pilC (Type IV pilus assembly protein PilC), Pseudomonas aeruginosa

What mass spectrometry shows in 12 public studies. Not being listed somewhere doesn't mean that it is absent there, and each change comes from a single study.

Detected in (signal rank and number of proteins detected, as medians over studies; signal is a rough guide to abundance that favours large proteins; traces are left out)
cultured cells (Pseudomonas aeruginosa with Pseudomonas phage WCHPA-P1) [#1300 of 3400 (1 study)]
intracellular in epithelial cells (Pseudomonas aeruginosa with Homo sapiens) [#1700 of 4200 (1 study)]
cultured cells [#1600 of 3000 (10 studies, middle half 1300 to 1800)]
cultured cells (Pseudomonas aeruginosa with Pseudomonas phage phiKZ) [#1700 of 3000 (2 studies, 1600 to 1900)]

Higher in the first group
Pseudomonas aeruginosa cultured in LB medium to early stationary phase | oxaborole-resistant mutant 10 vs wild type | 1.7× (n=4)
Pseudomonas aeruginosa cultured in LB medium to early stationary phase | oxaborole-resistant mutant 11 vs wild type | 1.6× (n=4)
Pseudomonas aeruginosa UCBPP-PA14 cells in MOPS minimal medium | nutrient-replete growth vs 48 h nitrogen starvation | 1.6× (n=4)